## Reticulocalbin-3 (5569534), Aedes aegypti

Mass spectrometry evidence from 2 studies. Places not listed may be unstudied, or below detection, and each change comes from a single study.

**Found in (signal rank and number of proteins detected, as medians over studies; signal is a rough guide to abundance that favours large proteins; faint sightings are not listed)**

* Aag-2 cells — rank 120 of 1400 (1 study)
* Aag-2 cells (Aedes aegypti with Chikungunya virus) — rank 140 of 1300 (1 study)
* testis (Aedes aegypti with Wolbachia pipientis) — rank 1400 of 2400 (1 study)